## Salmo salar 60S ribosomal protein L24 (RL24)

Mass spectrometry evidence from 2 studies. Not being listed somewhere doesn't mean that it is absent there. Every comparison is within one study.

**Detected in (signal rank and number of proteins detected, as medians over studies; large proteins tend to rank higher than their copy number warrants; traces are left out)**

* pituitary gland | no. 330 of 9400 (1 study)
* skin mucus | no. 190 of 860 (1 study)
* telencephalon | no. 910 of 9700 (1 study)
* optic tectum | no. 1900 of 9400 (1 study)
* medulla oblongata | no. 2700 of 9100 (1 study)
* cerebellum | no. 3400 of 9300 (1 study)